# non-specific serine/threonine protein kinase (akt3b) in Danio rerio

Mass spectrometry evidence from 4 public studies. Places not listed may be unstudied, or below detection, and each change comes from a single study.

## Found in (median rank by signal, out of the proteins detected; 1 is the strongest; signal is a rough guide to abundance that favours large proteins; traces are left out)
• atrium; rank 2800 of 5300 (1 study)
• ventricle; rank 2800 of 5000 (1 study)
• PAC2 cells; rank 3500 of 6400 (1 study)
• embryo; rank 3400 of 5700 (2 studies, 2300 to 4500)